Loliolide

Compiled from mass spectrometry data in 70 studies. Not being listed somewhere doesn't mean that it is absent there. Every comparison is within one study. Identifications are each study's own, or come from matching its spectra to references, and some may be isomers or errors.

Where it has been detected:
seawater (microbial community) | 7 studies
coastal seawater (microbial community) | 5 studies
cultured cells (Synechococcus elongatus) | 3 studies
whole plant (Arabidopsis thaliana) | 2 studies
tea leaf (Camellia sinensis) | 2 studies
feces (Ceratotherium simum simum) | 2 studies
feces (Homo sapiens) | 2 studies
sea spray aerosol (microbial community) | 2 studies
stromatolite (microbial community) | 2 studies
seawater dissolved organic matter (microbial community) | 2 studies
plant tissue (Aconitum carmichaelii) | 1 study
plant tissue (Albizia julibrissin) | 1 study
several tissues (Allium macrostemon) | 1 study
plant tissue (Amorpha fruticosa) | 1 study
honey (Apis mellifera) | 1 study
plant tissue (Arundina graminifolia) | 1 study
thallus (Asparagopsis armata) | 1 study
plant tissue (Begonia cucullata) | 1 study
plant tissue (Bergenia purpurascens) | 1 study
plant tissue (Bletilla striata) | 1 study
plant tissue (Boehmeria nivea) | 1 study
plant tissue (Bombax ceiba) | 1 study
cheese (Bos taurus) | 1 study
plant tissue (Broussonetia papyrifera) | 1 study
plant tissue (Calystegia hederacea) | 1 study
dark tea (Camellia sinensis) | 1 study
oolong tea (Camellia sinensis) | 1 study
plant tissue (Camellia sinensis) | 1 study
fermented tea (Camellia sinensis with Eurotium cristatum) | 1 study
plant tissue (Cheniella glauca) | 1 study
plant tissue (Cinnamomum camphora) | 1 study
several tissues (Citrus trifoliata) | 1 study
plant tissue (Coptis chinensis) | 1 study
mixed tissues (Crataegus pinnatifida) | 1 study
leaf (Cucumis melo) | 1 study
pickles (Cucumis sativus) | 1 study
plant tissue (Cucurbita moschata) | 1 study
plant tissue (Cycas revoluta) | 1 study
plant tissue (Cyperus rotundus) | 1 study
plant extract (Euphorbiaceae) | 1 study
plant tissue (Forsythia viridissima) | 1 study
plant tissue (Gardenia jasminoides) | 1 study
plant tissue (Ginkgo biloba) | 1 study
plant tissue (Glycine max) | 1 study
thallus (Gracilaria) | 1 study
blood plasma (Homo sapiens) | 1 study
stool (Homo sapiens) | 1 study
urine (Homo sapiens) | 1 study
plant tissue (Hypericum longistylum) | 1 study
plant tissue (Ilex latifolia) | 1 study
plant tissue (Indigofera bungeana) | 1 study
plant tissue (Juncus setchuensis) | 1 study
foregut and midgut (Kyphosus vaigiensis) | 1 study
lettuce (Lactuca sativa) | 1 study
plant tissue (Laurus nobilis) | 1 study
plant tissue (Lespedeza thunbergii subsp. formosa) | 1 study
multiple tissues (Liriodendron chinense) | 1 study
plant tissue (Lonicera japonica) | 1 study
plant tissue (Lycium chinense) | 1 study
plant tissue (Lygodium japonicum) | 1 study
thallus (Macrocystis) | 1 study
silage (Medicago sativa) | 1 study
several tissues (Melia azedarach) | 1 study
several tissues (Michelia maudiae) | 1 study
plant tissue (Morella rubra) | 1 study
plant tissue (Morus alba) | 1 study
feces (Mus musculus) | 1 study
multiple tissues (Musa balbisiana) | 1 study
several tissues (Nephrolepis auriculata) | 1 study
plant tissue (Nerium oleander) | 1 study
leaf (Nicotiana benthamiana) | 1 study
several tissues (Nyssa sinensis) | 1 study
leaf (Ocimum basilicum) | 1 study
plant tissue (Oenanthe javanica) | 1 study
dried herb (Origanum vulgare) | 1 study
plant tissue (Ormosia hosiei) | 1 study
mixed tissues (Oryza sativa) | 1 study
several tissues (Osmanthus fragrans) | 1 study
plant tissue (Passiflora edulis) | 1 study
coral (Pavona decussata) | 1 study
plant tissue (Perilla frutescens) | 1 study
plant tissue (Persicaria chinensis) | 1 study
dried herb (Petroselinum crispum) | 1 study
plant tissue (Phyllostachys edulis) | 1 study
whole plant tissues (Physcomitrium patens) | 1 study
plant tissue (Pinellia ternata) | 1 study
plant tissue (Platycodon grandiflorus) | 1 study
plant tissue (Pleuropterus multiflorus) | 1 study
plant tissue (Polygonatum cyrtonema) | 1 study
plant tissue (Portulaca oleracea) | 1 study
plant tissue (Prunus persica) | 1 study
cultured cells (Pseudo-nitzschia cuspidata) | 1 study
cultured cells (Pseudo-nitzschia multistriata) | 1 study
several tissues (Pterocarpus macrocarpus) | 1 study
plant tissue (Rhynchosia volubilis) | 1 study
plant tissue (Robinia pseudoacacia) | 1 study
plant tissue (Schisandra chinensis) | 1 study
plant tissue (Scutellaria barbata) | 1 study
plant tissue (Sedum alfredii) | 1 study
plant tissue (Selaginella moellendorffii) | 1 study
plant tissue (Sesbania cannabina) | 1 study
herbarium specimen (Solanum) | 1 study
herbarium specimen (Solanum asperum) | 1 study
herbarium specimen (Solanum caavurana) | 1 study
herbarium specimen (Solanum cladotrichum) | 1 study
ketchup (Solanum lycopersicum) | 1 study
tomato (Solanum lycopersicum) | 1 study
plant tissue (Solanum nigrum) | 1 study
herbarium specimen (Solanum pseudoquina) | 1 study
herbarium specimen (Solanum swartzianum) | 1 study
tuber skin (Solanum tuberosum with Colletotrichum coccodes) | 1 study
plant tissue (Stachyurus yunnanensis) | 1 study
algae extract (Synechococcus) | 1 study
algae extract (Synechococcus sp.) | 1 study
mixed tissues (Syzygium hancei) | 1 study
plant tissue (Tamarindus indica) | 1 study
whole plant (Taraxacum mongolicum) | 1 study
mixed tissues (Taxus wallichiana) | 1 study
mixed tissues (Toxicodendron succedaneum) | 1 study
plant tissue (Triadica sebifera) | 1 study
several tissues (Triticum aestivum) | 1 study
bun (Triticum aestivum) | 1 study
grain (Triticum aestivum) | 1 study
grape (Vitis vinifera) | 1 study
plant tissue (Wisteria sinensis) | 1 study
plant tissue (Zea mays) | 1 study
several tissues (Zea mays) | 1 study
algae extract (algae) | 1 study
algae (algae (species not stated)) | 1 study
beach seawater (microbial community) | 1 study
ocean sediment (microbial community) | 1 study
environmental samples (microbial community) | 1 study
ocean (microbial community) | 1 study
river water (microbial community) | 1 study
feces (microbial community with Mus musculus) | 1 study
open ocean seawater (microbial community) | 1 study
feces (microbial community with Capra hircus) | 1 study
feces (microbial community with Ceratotherium simum) | 1 study
feces (microbial community with Equus quagga) | 1 study
feces (microbial community with Gorilla gorilla) | 1 study
feces (microbial community with Hylobates lar) | 1 study
feces (microbial community with Loxodonta africana) | 1 study
feces (microbial community with Mandrillus sphinx) | 1 study
feces (microbial community with Nasua nasua) | 1 study
feces (microbial community with Ovis aries) | 1 study
feces (microbial community with Pan troglodytes) | 1 study
eutrophic fishpond (microbial community) | 1 study
pier surface seawater (microbial community) | 1 study
herb salt (food metagenome) | 1 study
algae extract (unidentified marine algae) | 1 study

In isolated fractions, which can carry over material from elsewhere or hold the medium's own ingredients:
cultured cells, culture medium (Synechococcus elongatus) | 2 studies
coastal seawater, dissolved organic matter (microbial community) | 2 studies
cultured cells, culture medium (Calothrix sp.) | 1 study
cultured cells, culture medium (Chlorogloeopsis fritschii) | 1 study
cultured cells, culture medium (Desmonostoc sp. PCC 7906) | 1 study
cultured cells, culture medium (Fischerella muscicola) | 1 study
cultured cells, culture medium (Leptolyngbya boryana) | 1 study
cultured cells, culture medium (Mastigocladus laminosus) | 1 study
leaf, alkaloid fraction (Mitragyna speciosa) | 1 study
cultured cells, culture medium (Nodularia sphaerocarpa) | 1 study
cultured cells, culture medium (Nostoc punctiforme) | 1 study
cultured cells, culture medium (Nostoc sp. PCC 7120) | 1 study
cultured cells, culture medium (Oscillatoria acuminata) | 1 study
cultured cells, culture medium (Phormidium molle) | 1 study
cultured cells, culture medium (Pseudo-nitzschia delicatissima) | 1 study
cultured cells, culture medium (Pseudo-nitzschia galaxiae) | 1 study
cultured cells, culture medium (Pseudo-nitzschia multiseries) | 1 study
cultured cells, culture medium (Pseudo-nitzschia subpacifica) | 1 study
cultured cells, culture medium (Stanieria cyanosphaera) | 1 study
cultured cells, culture medium (Synechococcus sp.) | 1 study
cultured cells, culture medium (Synechocystis sp.) | 1 study
cultured cells, culture medium (Tolypothrix tenuis) | 1 study
seawater, dissolved organic matter (microbial community) | 1 study
fjord seawater, dissolved organic matter (microbial community) | 1 study
coral reef seawater, dissolved organic matter (microbial community) | 1 study
seawater, PPL-extractable dissolved organic matter (microbial community) | 1 study
surf zone water, PPL-extractable dissolved organic matter (microbial community) | 1 study